Homo sapiens A8K4Z4 (60S acidic ribosomal protein P0)

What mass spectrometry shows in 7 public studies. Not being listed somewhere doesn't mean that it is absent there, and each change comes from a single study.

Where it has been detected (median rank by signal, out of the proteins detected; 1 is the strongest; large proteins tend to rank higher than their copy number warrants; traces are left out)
  hTERT-BJ-5ta fibroblasts  no. 68 of 2300 (1 study)
  gingival fibroblasts (Homo sapiens with Human alphaherpesvirus 1)  no. 140 of 5200 (1 study)
  liver microtissues  no. 84 of 1300 (1 study)
  coronary artery smooth muscle cells  no. 160 of 3600 (2 studies, 110 to 210)

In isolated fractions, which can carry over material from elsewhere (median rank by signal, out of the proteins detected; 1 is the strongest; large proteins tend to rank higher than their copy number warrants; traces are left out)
  RPE-1 cells, cell-derived extracellular matrix  no. 240 of 1200 (1 study)

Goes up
  interferon gamma (M1 polarisation) vs M-CSF-only control [surface proteins of human monocyte-derived macrophages differentiated in culture from CD14+ blood monocytes]: 1.6x (n=2)